## A0A480F2Z2, Integrin alpha-7 in Sus scrofa

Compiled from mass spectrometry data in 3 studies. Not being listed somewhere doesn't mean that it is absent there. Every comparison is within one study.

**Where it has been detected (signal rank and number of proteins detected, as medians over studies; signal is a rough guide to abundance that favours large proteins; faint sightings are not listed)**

- artery: #280 of 2100 (1 study)
- heart: #620 of 1400 (1 study)
- pituitary gland: #4100 of 6400 (1 study)

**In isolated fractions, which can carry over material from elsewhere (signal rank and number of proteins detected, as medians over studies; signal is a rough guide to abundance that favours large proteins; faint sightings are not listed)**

- artery, decellularized extracellular matrix: #440 of 2400 (1 study)